Title: Amuc_0356 (Lipoprotein), Akkermansia muciniphila

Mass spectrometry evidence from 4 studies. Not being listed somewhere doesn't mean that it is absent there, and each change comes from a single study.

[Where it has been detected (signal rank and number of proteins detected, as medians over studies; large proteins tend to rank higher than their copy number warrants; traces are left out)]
- cultured cells	#480 of 1100 (2 studies, 450 to 510)
- feces (Mus musculus with Bacteroides caecimuris with Akkermansia muciniphila)	#1000 of 3900 (1 study)

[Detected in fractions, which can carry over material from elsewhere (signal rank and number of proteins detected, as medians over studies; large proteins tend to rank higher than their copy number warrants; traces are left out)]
- cultured cells, extracellular vesicles	#91 of 1200 (1 study)

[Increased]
- added Akkermansia muciniphila vs Bacteroides caecimuris alone, in control mice, in feces of gnotobiotic mice colonized with Bacteroides caecimuris: quantified only in wild type, +Akkermansia (n=6)
- added Akkermansia muciniphila vs Bacteroides caecimuris alone, in Hsp60-deleted mice, in feces of gnotobiotic mice colonized with Bacteroides caecimuris: quantified only in Hsp60 deletion, +Akkermansia (n=6)

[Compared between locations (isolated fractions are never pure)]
- extracellular vesicles vs EV-free supernatant, in secreted fractions of Akkermansia muciniphila culture medium: 19x higher (n=3)